# Pseudomonas aeruginosa sdhC Succinate dehydrogenase cytochrome b556 subunit

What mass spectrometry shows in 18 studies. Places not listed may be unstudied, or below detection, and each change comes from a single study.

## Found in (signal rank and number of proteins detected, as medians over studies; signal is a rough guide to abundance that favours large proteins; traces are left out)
cultured cells (Pseudomonas aeruginosa with Pseudomonas phage WCHPA-P1)	#55 of 3400 (1 study)
intracellular in epithelial cells (Pseudomonas aeruginosa with Homo sapiens)	#530 of 4200 (1 study)
cultured cells (Pseudomonas aeruginosa with Pseudomonas phage phiKZ)	#680 of 3000 (2 studies, 240 to 1100)
cultured cells	#710 of 2900 (12 studies, middle half 470 to 1100)

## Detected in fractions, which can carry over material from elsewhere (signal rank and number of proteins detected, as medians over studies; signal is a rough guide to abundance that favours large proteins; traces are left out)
cultured cells, extracellular vesicles	#260 of 1500 (2 studies, 200 to 320)

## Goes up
oxaborole-resistant mutant 10 vs wild type [Pseudomonas aeruginosa cultured in LB medium to early stationary phase]: 1.6x (n=4)
nutrient-replete growth vs 48 h nitrogen starvation [Pseudomonas aeruginosa UCBPP-PA14 cells in MOPS minimal medium]: 1.9x (n=4)

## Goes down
hydrogen peroxide (2 h) vs untreated 2 h control [Pseudomonas aeruginosa clinical isolate LESB58 grown in cation-adjusted Mueller-Hinton broth]: 4.2x (n=4)
hydrogen peroxide (2 h) vs untreated 2 h control [Pseudomonas aeruginosa clinical isolate LESlike1 grown in cation-adjusted Mueller-Hinton broth]: 1.6x (n=4)
10 µM D3 vs DMSO [Pseudomonas aeruginosa PAO1 cells]: 2.6x (n=4)

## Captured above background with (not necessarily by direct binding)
heme probe IW39 vs DMSO, cells grown in minimal medium [probe-labelled, biotin-enriched proteins from Pseudomonas aeruginosa PAO1 cells]: 3.6x (n=4)
DXPS-ABP 1 adduct pull-down vs biotin control [pull-downs from Pseudomonas aeruginosa PAO1 lysate with immobilized DXPS-ABP 1 adducts]: 2x (n=3, technical repeats)